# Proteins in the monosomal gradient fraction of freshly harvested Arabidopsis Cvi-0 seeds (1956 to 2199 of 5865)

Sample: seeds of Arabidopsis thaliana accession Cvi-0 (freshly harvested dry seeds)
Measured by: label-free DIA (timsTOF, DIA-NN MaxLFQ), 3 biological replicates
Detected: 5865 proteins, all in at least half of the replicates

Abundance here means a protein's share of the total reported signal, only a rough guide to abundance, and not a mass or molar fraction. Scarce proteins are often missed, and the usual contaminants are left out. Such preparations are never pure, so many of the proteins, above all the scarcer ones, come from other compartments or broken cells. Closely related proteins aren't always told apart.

At3g51580 (Transmembrane protein)  42 ppm
AGT1 (Serine--glyoxylate aminotransferase)  42 ppm, usual location: peroxisome
BGLU11 (Beta-glucosidase 11)  42 ppm
ARID3 (AT-rich interactive domain-containing protein 3)  42 ppm, usual location: nucleus
MPT3 (Mitochondrial phosphate carrier protein 3, mitochondrial)  42 ppm, usual location: mitochondrion
TPR1/TPL (Topless-related protein 1)  42 ppm, usual location: nucleus
At4g28300 (Formin-like protein (DUF1421))  42 ppm
PER43 (Peroxidase 43)  42 ppm, usual location: secreted
BGAL8 (Beta-galactosidase 8)  42 ppm, usual location: secreted and extracellular space
SES1 (Nucleophosmin)  42 ppm
CPK3 (Calcium-dependent protein kinase 3)  42 ppm, usual location: cytoplasm and nucleus
AT4G38500.1 (AT4g38500/F20M13_60)  42 ppm
PHOS34 (Universal stress protein PHOS34)  42 ppm, usual location: plastid and chloroplast
AAC3 (ADP,ATP carrier protein 3, mitochondrial)  42 ppm, usual location: mitochondrion
At1g75420 (Glycosyltransferase)  42 ppm
At4g32050 (At4g32050)  42 ppm
EXO84B (Exocyst complex component EXO84B)  42 ppm, usual location: cytoplasm and cytosol
rpoA (DNA-directed RNA polymerase subunit alpha)  42 ppm, usual location: plastid and chloroplast
psbA (Photosystem II protein D1)  41 ppm, usual location: plastid and chloroplast
RHD3 (Protein ROOT HAIR DEFECTIVE 3)  41 ppm, usual location: endoplasmic reticulum and Golgi
ABCC5 (ABC transporter C family member 5)  41 ppm, usual location: membrane
At2g44260 (DUF946 family protein (DUF946))  41 ppm
ESP4 (HEAT repeat-containing protein)  41 ppm
ECH2 (Enoyl-CoA hydratase 2, peroxisomal)  41 ppm, usual location: peroxisome
RABE1C (Ras-related protein RABE1c)  41 ppm, usual location: Golgi and cell membrane
GMII (Alpha-mannosidase 2)  41 ppm, usual location: Golgi
NUP96 (Nuclear pore complex protein NUP96)  41 ppm, usual location: nucleus and nuclear pore complex
COAD (Phosphopantetheine adenylyltransferase)  41 ppm, usual location: cytoplasm
DDB1B (DNA damage-binding protein 1b)  41 ppm, usual location: nucleus
At4g31830 (At4g31830)  41 ppm
GSTF8 (Glutathione S-transferase F8, chloroplastic)  41 ppm, usual location: plastid and chloroplast
At4g27700 (Rhodanese-like domain-containing protein 14, chloroplastic)  41 ppm, usual location: plastid and chloroplast
PXM16 (Insulin-degrading enzyme-like 1, peroxisomal)  41 ppm, usual location: peroxisome
BRO1 (Vacuolar-sorting protein BRO1)  41 ppm, usual location: cytoplasm and late endosome
At5g09390 (AT5g09390/T5E8_190)  41 ppm
NDC1 (Alternative NAD(P)H-ubiquinone oxidoreductase C1, chloroplastic/mitochondrial)  41 ppm, usual location: mitochondrion and plastid
EIF4G (Eukaryotic translation initiation factor 4G)  41 ppm
PYR1 (Abscisic acid receptor PYR1)  41 ppm, usual location: cytoplasm and cytosol
THO2 (THO complex subunit 2)  41 ppm, usual location: nucleus
At1g29040 (50S ribosomal protein L34)  41 ppm
MFB13.23 (Leucine-rich repeat (LRR) family protein)  41 ppm
MAH20.10 (Ribosomal RNA small subunit methyltransferase J)  41 ppm
GULLO5 (L-gulonolactone oxidase 5)  41 ppm
CPSF100 (Cleavage and polyadenylation specificity factor subunit 2)  41 ppm, usual location: nucleus and cytoplasm
At3g19990 (E3 ubiquitin-protein ligase)  41 ppm
APT3 (Adenine phosphoribosyltransferase 3)  41 ppm, usual location: cytoplasm
rpl16 (Large ribosomal subunit protein uL16c)  41 ppm, usual location: plastid and chloroplast
AKHSDH1 (Bifunctional aspartokinase/homoserine dehydrogenase 1, chloroplastic)  41 ppm, usual location: plastid and chloroplast
SSU1 (3-isopropylmalate dehydratase small subunit 1)  41 ppm, usual location: plastid and chloroplast
At3g11320 (Probable sugar phosphate/phosphate translocator At3g11320)  40 ppm, usual location: membrane
DHQS (3-dehydroquinate synthase, chloroplastic)  40 ppm, usual location: plastid and chloroplast
PRA1A2 (PRA1 family protein A2)  40 ppm, usual location: endosome membrane
RLK7 (Receptor-like protein kinase 7)  40 ppm, usual location: membrane
CYP38 (Peptidyl-prolyl cis-trans isomerase CYP38, chloroplastic)  40 ppm, usual location: plastid and chloroplast
UBP13 (Ubiquitin C-terminal hydrolase 13)  40 ppm
MBD11 (Methyl-CpG-binding domain-containing protein 11)  40 ppm, usual location: nucleus
At3g18860 (AT3g18860/MCB22_3)  40 ppm
COG4 (Conserved oligomeric Golgi complex subunit 4)  40 ppm, usual location: Golgi
CSN1 (COP9 signalosome complex subunit 1)  40 ppm, usual location: cytoplasm and nucleus
At5g54830 (Cytochrome b561, DM13 and DOMON domain-containing protein At5g54830)  40 ppm, usual location: membrane
BCAT5/BCAT3 (Branched-chain-amino-acid aminotransferase 5, chloroplastic)  40 ppm, usual location: plastid and chloroplast
At5g20655 (Vacuolar membrane protease)  40 ppm
HCAR (7-hydroxymethyl chlorophyll a reductase, chloroplastic)  40 ppm, usual location: plastid and chloroplast
COBL7 (COBRA-like protein 7)  40 ppm, usual location: cell membrane
At3g03920 (Putative H/ACA ribonucleoprotein complex subunit 1-like protein 1)  40 ppm, usual location: nucleus and nucleolus
PIMT2 (Protein-L-isoaspartate O-methyltransferase 2)  40 ppm, usual location: nucleus
HIR2 (Hypersensitive-induced response protein 2)  40 ppm, usual location: cell membrane
RPL26B (Large ribosomal subunit protein uL24y)  40 ppm
BXL6 (Probable beta-D-xylosidase 6)  40 ppm, usual location: secreted and extracellular space
RER4 (Protein RETICULATA-RELATED 4, chloroplastic)  40 ppm, usual location: plastid and chloroplast
COG1 (Conserved oligomeric Golgi complex subunit 1)  40 ppm, usual location: Golgi
VPS18 (Vacuolar sorting protein 18)  40 ppm, usual location: endosome membrane and vacuole
XXT2/XXT1 (Xyloglucan 6-xylosyltransferase 2)  40 ppm, seen in 2 of 3, usual location: Golgi
COG3 (Conserved oligomeric Golgi complex subunit 3)  40 ppm, usual location: Golgi
VPS45 (Vacuolar protein sorting-associated protein 45 homolog)  40 ppm, usual location: Golgi and early endosome
TRM112A (Multifunctional methyltransferase subunit TRM112 homolog A)  39 ppm
PHYE (Phytochrome E)  39 ppm
PPT1 (Phosphoenolpyruvate/phosphate translocator 1, chloroplastic)  39 ppm, usual location: plastid and chloroplast
BCCP1 (Biotin carboxyl carrier protein of acetyl-CoA carboxylase 1, chloroplastic)  39 ppm, usual location: plastid and chloroplast
CYC1-2/CYC1-1 (Cytochrome c1 2, heme protein, mitochondrial)  39 ppm, usual location: mitochondrion
EXL5 (Protein EXORDIUM-like 5)  39 ppm, usual location: secreted and extracellular space
CUL4 (Cullin-4)  39 ppm, usual location: nucleus
HIPP05 (Heavy metal-associated isoprenylated plant protein 5)  39 ppm
At2g43590 (Endochitinase At2g43590)  39 ppm
RD21B (Probable cysteine protease RD21B)  39 ppm
At4g25900 (glucose-6-phosphate 1-epimerase)  39 ppm
At3g57050 (Cystathionine beta-lyase, chloroplastic)  39 ppm, usual location: plastid and chloroplast
At1g48430 (Dihydroxyacetone kinase)  39 ppm
CYP76C7 (Cytochrome P450 monooxygenase-like protein)  39 ppm
MSF3.15 (Signal recognition particle receptor subunit beta)  39 ppm
UMK1 (Probable UMP-CMP kinase 1)  39 ppm, usual location: cytoplasm and nucleus
LTA3 (Dihydrolipoyllysine-residue acetyltransferase component 1 of pyruvate dehydrogenase complex, mitochondrial)  39 ppm, usual location: mitochondrion
TOL2 (TOM1-like protein 2)  39 ppm, seen in 2 of 3, usual location: cytoplasm and membrane
CSN3 (COP9 signalosome complex subunit 3)  39 ppm, usual location: cytoplasm and nucleus
CYP21-1 (Peptidyl-prolyl cis-trans isomerase CYP21-1)  39 ppm, usual location: endoplasmic reticulum
OEP37 (Outer envelope pore protein 37, chloroplastic)  39 ppm, usual location: plastid and chloroplast
SEC5A (Exocyst complex component SEC5A)  39 ppm, usual location: cytoplasm and cytosol
AP1M2 (AP-1 complex subunit mu-2)  38 ppm, usual location: Golgi and early endosome membrane
IDH1 (Isocitrate dehydrogenase [NAD] regulatory subunit 1, mitochondrial)  38 ppm, usual location: mitochondrion
At2g33220 (NADH dehydrogenase [ubiquinone] 1 alpha subcomplex subunit 13-B)  38 ppm, usual location: mitochondrion
OSCA4.1 (Hyperosmolality-gated Ca2+ permeable channel 4.1)  38 ppm, usual location: membrane
5FCL (5-formyltetrahydrofolate cyclo-ligase, mitochondrial)  38 ppm, usual location: mitochondrion
At5g27490 (Protein YIP)  38 ppm
ARD3 (Acireductone dioxygenase 3)  38 ppm, seen in 2 of 3, usual location: cytoplasm and nucleus
HAG2 (Histone acetyltransferase type B catalytic subunit)  38 ppm, usual location: nucleus and cytoplasm
DRT102 (DNA damage-repair/toleration protein DRT102)  38 ppm
QUA2 (Probable pectin methyltransferase QUA2)  38 ppm, usual location: Golgi
At1g44820 (At1g44820)  38 ppm
ABH1 (Nuclear cap-binding protein subunit 1)  38 ppm, usual location: nucleus and cytoplasm
At5g11960 (Probable magnesium transporter NIPA9)  38 ppm, usual location: cell membrane and early endosome
OEP24B (Outer envelope pore protein 24B, chloroplastic)  38 ppm, usual location: plastid and etioplast membrane
AATP1 (ADP,ATP carrier protein 1, chloroplastic)  38 ppm, usual location: plastid and chloroplast
FNRL (F9L1.8 protein)  38 ppm
At2g44640 (Expressed protein)  38 ppm
PPOX2 (Protoporphyrinogen oxidase 2, chloroplastic/mitochondrial)  38 ppm, usual location: plastid and chloroplast
DCD (Bifunctional D-cysteine desulfhydrase/1-aminocyclopropane-1-carboxylate deaminase, mitochondrial)  38 ppm, usual location: mitochondrion
DMR6 (Protein DOWNY MILDEW RESISTANCE 6)  38 ppm
XI-1 (Myosin-5)  38 ppm, usual location: cytoplasm
PMM (Phosphomannomutase)  38 ppm, usual location: cytoplasm
OFUT30 (O-fucosyltransferase 30)  38 ppm, usual location: membrane
MTN1 (5'-methylthioadenosine nucleosidase)  38 ppm
NEF1 (No exine formation 1)  38 ppm, seen in 2 of 3
At1g29470 (Probable methyltransferase PMT24)  38 ppm, usual location: Golgi
HTR4/At1g75600 (Histone H3.3)  38 ppm, usual location: nucleus and chromosome
At3g48380 (Probable Ufm1-specific protease)  38 ppm
QRT3 (Polygalacturonase QRT3)  38 ppm, usual location: secreted and cell wall
UGT84A2 (UDP-glycosyltransferase 84A2)  38 ppm
LPCAT1/LPCAT2 (Lysophospholipid acyltransferase 1)  38 ppm, usual location: endoplasmic reticulum
HOP3 (Hsp70-Hsp90 organizing protein 3)  38 ppm, usual location: cytoplasm and nucleus
AHG1 (Probable protein phosphatase 2C 75)  38 ppm
COG6 (Conserved oligomeric Golgi complex subunit 6)  38 ppm, usual location: Golgi
ESP (N-(sulfonatooxy)alkenimidothioic acid sulfate-lyase (epithionitrile-forming))  38 ppm, usual location: cytoplasm and nucleus
OST1B (Dolichyl-diphosphooligosaccharide--protein glycosyltransferase subunit 1B)  37 ppm, usual location: endoplasmic reticulum
NTF2A (Nuclear transport factor 2A)  37 ppm, usual location: cytoplasm and nucleus
RPS1 (Small ribosomal subunit protein bS1c)  37 ppm, usual location: plastid and chloroplast
At3g58600 (Adaptin ear-binding coat-associated protein 1 NECAP-1)  37 ppm
QPT (Nicotinate-nucleotide pyrophosphorylase [carboxylating], chloroplastic)  37 ppm, usual location: plastid and chloroplast
HSP70-14 (Heat shock 70 kDa protein 14)  37 ppm, usual location: cytoplasm and nucleus
At1g77670 (At1g77670)  37 ppm
LCKB2 (Sphingoid long-chain bases kinase 2, mitochondrial)  37 ppm, usual location: mitochondrion
PSBO2 (Oxygen-evolving enhancer protein 1-2, chloroplastic)  37 ppm, usual location: plastid and chloroplast
At2g35040 (AICARFT/IMPCHase bienzyme family protein)  37 ppm
SWO1 (Protein SWOLLEN 1)  37 ppm, usual location: nucleus
ACX4 (Acyl-coenzyme A oxidase 4, peroxisomal)  37 ppm, usual location: glyoxysome and peroxisome
SGT1B (Protein SGT1 homolog B)  37 ppm, usual location: cytoplasm and nucleus
PDIL5-4 (Protein disulfide-isomerase 5-4)  37 ppm, usual location: membrane
F24G24.80 (AT4g10280/F24G24_80)  37 ppm
ETFA (Electron transfer flavoprotein subunit alpha, mitochondrial)  37 ppm, usual location: mitochondrion
MS2 (5-methyltetrahydropteroyltriglutamate--homocysteine methyltransferase 2)  37 ppm, usual location: cytoplasm and cytosol
gene1000 (Gene1000 protein)  37 ppm
ACBP4 (Acyl-CoA-binding domain-containing protein 4)  37 ppm, usual location: cytoplasm
At1g36730 (Probable eukaryotic translation initiation factor 5-1)  37 ppm
PEPR1 (Leucine-rich repeat receptor-like protein kinase PEPR1)  37 ppm, usual location: cell membrane
AKR4C9 (NADPH-dependent aldo-keto reductase, chloroplastic)  37 ppm, usual location: plastid and chloroplast
PDIL2-2 (Protein disulfide-isomerase like 2-2)  37 ppm, usual location: endoplasmic reticulum
FER (Receptor-like protein kinase FERONIA)  37 ppm, usual location: cell membrane
NOT9A (Cell differentiation, Rcd1-like protein)  37 ppm
DEGP8 (Protease Do-like 8, chloroplastic)  37 ppm, usual location: plastid and chloroplast
STR10 (Rhodanese-like domain-containing protein 10)  37 ppm, usual location: membrane
At3g05230 (Signal peptidase complex subunit 3A)  37 ppm, seen in 2 of 3, usual location: endoplasmic reticulum
GOS12 (Golgi SNAP receptor complex member 1-2)  37 ppm, usual location: Golgi and endoplasmic reticulum
RPAC43 (DNA-directed RNA polymerases I and III subunit RPAC1)  37 ppm
RPL17 (Large ribosomal subunit protein bL17c)  36 ppm, usual location: plastid and chloroplast
At2g26210 (Ankyrin repeat family protein)  36 ppm
UREG (Urease accessory protein G)  36 ppm
MOS11 (Protein MODIFIER OF SNC1 11)  36 ppm, usual location: nucleus and nucleoplasm
HPR (Glycerate dehydrogenase HPR, peroxisomal)  36 ppm, usual location: peroxisome
DJA7 (Molecular chaperone Hsp40/DnaJ family protein)  36 ppm
TPK1 (Thiamine pyrophosphokinase 1)  36 ppm, usual location: cytoplasm and cytosol
CYP71B7/CYP71B28 (Cytochrome P450 71B7)  36 ppm, usual location: membrane
ACC2/ACC1 (Acetyl-CoA carboxylase 2)  36 ppm, usual location: cytoplasm and cytosol
FREE1 (Protein FREE1)  36 ppm, usual location: cytoplasm and prevacuolar compartment membrane
At3g44620 (acid phosphatase)  36 ppm
PAT1 (Anthranilate phosphoribosyltransferase, chloroplastic)  36 ppm, usual location: plastid and chloroplast
HIR1 (Hypersensitive-induced response protein 1)  36 ppm, usual location: cell membrane
IGPS (Indole-3-glycerol phosphate synthase, chloroplastic)  36 ppm, usual location: plastid and chloroplast
NRPB9A (DNA-directed RNA polymerases II, IV and V subunit 9A)  36 ppm, usual location: nucleus and nucleolus
IVD (Isovaleryl-CoA dehydrogenase, mitochondrial)  36 ppm, usual location: mitochondrion
At2g21390 (Coatomer subunit alpha-2)  36 ppm, usual location: cytoplasm and Golgi
MDC12.19 (Protein GET4)  36 ppm, usual location: cytoplasm and cytosol
At5g18630 (Alpha/beta-Hydrolases superfamily protein)  36 ppm
CGLD11 (Expressed protein)  36 ppm
PUX8 (Plant UBX domain-containing protein 8)  36 ppm
STR16 (Thiosulfate sulfurtransferase 16, chloroplastic)  36 ppm, usual location: plastid and chloroplast
PER13 (Peroxidase 13)  36 ppm, usual location: secreted
PAP29 (Probable inactive purple acid phosphatase 29)  36 ppm, usual location: secreted
EFTS (Elongation factor Ts, mitochondrial)  36 ppm, usual location: mitochondrion
ICDH (Peroxisomal isocitrate dehydrogenase [NADP])  36 ppm, usual location: peroxisome
P67 (Pentatricopeptide repeat-containing protein At4g16390, chloroplastic)  36 ppm, seen in 2 of 3, usual location: plastid and chloroplast
HGO (Homogentisate 1,2-dioxygenase)  36 ppm
At3g45090/At5g60760 (P-loop NTPase domain-containing protein LPA1 homolog 2)  36 ppm
FLA15 (Fasciclin-like arabinogalactan protein 15)  36 ppm, seen in 2 of 3, usual location: secreted
At5g10780 (ER membrane protein complex subunit 4)  36 ppm
PAP10 (Probable plastid-lipid-associated protein 10, chloroplastic)  36 ppm, usual location: plastid and chloroplast
DRT101 (Phosphoacetylglucosamine mutase)  36 ppm
TMN6 (Transmembrane 9 superfamily member 6)  36 ppm, usual location: endosome membrane and Golgi
At5g52580 (TBC1 domain family member 15)  36 ppm
GC1 (Golgin candidate 1)  36 ppm, usual location: Golgi
ALB4 (ALBINO3-like protein 1, chloroplastic)  36 ppm, usual location: plastid and chloroplast
CYP89A2 (Cytochrome P450 89A2)  36 ppm, usual location: membrane
At1g22280 (Probable protein phosphatase 2C 9)  36 ppm, usual location: nucleus
PRP19B (Pre-mRNA-processing factor 19 homolog 2)  36 ppm, usual location: nucleus
At1g29350 (RNA polymerase II degradation factor-like protein (DUF1296))  36 ppm
At3g46220 (E3 UFM1-protein ligase 1 homolog)  35 ppm
SSL2 (Protein STRICTOSIDINE SYNTHASE-LIKE 2)  35 ppm, usual location: vacuole
ENH1 (Rubredoxin family protein)  35 ppm
TRAPPC13 (At2g47960/T9J23.10)  35 ppm
ATR1 (NADPH--cytochrome P450 reductase 1)  35 ppm, usual location: endoplasmic reticulum
HSP90-6 (Heat shock protein 90-6, mitochondrial)  35 ppm, usual location: mitochondrion
At1g10310 (NADPH-dependent pterin aldehyde reductase)  35 ppm, usual location: cytoplasm
NRPB1 (DNA-directed RNA polymerase II subunit RPB1)  35 ppm, usual location: nucleus
TPS7 (Probable alpha,alpha-trehalose-phosphate synthase [UDP-forming] 7)  35 ppm
PMDH2 (Malate dehydrogenase 2, peroxisomal)  35 ppm, usual location: peroxisome
At2g41040 (Uncharacterized methyltransferase At2g41040, chloroplastic)  35 ppm, usual location: plastid and chloroplast
NCBP (Eukaryotic translation initiation factor NCBP)  35 ppm
PGRL1A (PGR5-like protein 1A, chloroplastic)  35 ppm, usual location: plastid and chloroplast
PSAL (Photosystem I reaction center subunit XI, chloroplastic)  35 ppm, seen in 2 of 3, usual location: plastid and chloroplast
TRAPPC8 (Tetratricopeptide repeat (TPR)-like superfamily protein)  35 ppm
GRXC4 (Glutaredoxin-C4)  35 ppm, usual location: cytoplasm
DHNAT2 (1,4-dihydroxy-2-naphthoyl-CoA thioesterase 2)  35 ppm, usual location: peroxisome
SUC3 (Sucrose transport protein SUC3)  35 ppm, usual location: cell membrane
OXP1 (5-oxoprolinase 1)  35 ppm, usual location: cytoplasm
PDE334 (AT4g32260/F10M6_100)  35 ppm
TSB1/TSB2 (Tryptophan synthase beta chain 1, chloroplastic)  35 ppm, usual location: plastid and chloroplast
SPS3 (Probable sucrose-phosphate synthase 3)  35 ppm
At1g23170 (Uncharacterized protein)  35 ppm
PEX11E (Peroxisomal membrane protein 11E)  35 ppm, usual location: peroxisome
DGS1 (Protein DGS1, mitochondrial)  35 ppm, seen in 2 of 3, usual location: mitochondrion
BI-1 (Bax inhibitor 1)  35 ppm, usual location: endoplasmic reticulum
At3g23300 (Probable methyltransferase PMT1)  35 ppm, usual location: Golgi
grpE  35 ppm
SMD3B (Small nuclear ribonucleoprotein SmD3b)  35 ppm, usual location: cytoplasm and cytosol
At2g20010 (Gls protein (DUF810))  35 ppm
NIFS1 (Cysteine desulfurase, mitochondrial)  35 ppm, seen in 2 of 3, usual location: mitochondrion
ENO3 (Cytosolic enolase 3)  35 ppm, usual location: cytoplasm and nucleus
PPD1 (PsbP domain-containing protein 1, chloroplastic)  35 ppm, usual location: plastid and chloroplast
HON5 (At1g48620)  35 ppm
At5g16150 (Plastidic glucose transporter 4)  35 ppm, usual location: plastid and chloroplast
WHY3 (Single-stranded DNA-binding protein WHY3, chloroplastic)  35 ppm, usual location: plastid and chloroplast
CBSDUF3 (DUF21 domain-containing protein At2g14520)  35 ppm, usual location: membrane
HON4 (At3g18035)  35 ppm
RACK1C (Small ribosomal subunit protein RACK1x)  35 ppm
SGR6 (Protein SHOOT GRAVITROPISM 6)  35 ppm, usual location: vacuole
RTNLB3 (Reticulon-like protein B3)  35 ppm, usual location: endoplasmic reticulum and vacuole